Title: Cricetulus griseus Mvp (Major vault protein) [G3I4I9]

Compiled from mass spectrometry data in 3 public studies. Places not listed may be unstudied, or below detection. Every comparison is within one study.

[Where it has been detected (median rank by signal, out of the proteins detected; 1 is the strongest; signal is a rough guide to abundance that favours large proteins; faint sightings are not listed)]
- CHO cells; no. 180 of 1100 (1 study)
- CHO-K1 cells; no. 410 of 670 (1 study)

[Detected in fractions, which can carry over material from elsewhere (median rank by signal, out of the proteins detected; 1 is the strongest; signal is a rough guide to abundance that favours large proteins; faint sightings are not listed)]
- CHO-K1 cells, extracellular vesicles; no. 74 of 280 (1 study)

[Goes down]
- concentrated feed (hyperosmolality) vs control medium addition, day 8 — CHO DP-12 cells in fed-batch suspension culture, day 8 — 1.5-fold (n=4)

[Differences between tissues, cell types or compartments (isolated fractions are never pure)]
- small extracellular vesicles vs microvesicles, logarithmic phase — Cricetulus griseus CHO-K1 cells — 2.5-fold higher (n=2)
- small extracellular vesicles vs soluble host cell protein, late death phase — Cricetulus griseus CHO-K1 cells — quantified only in EV late death (n=2)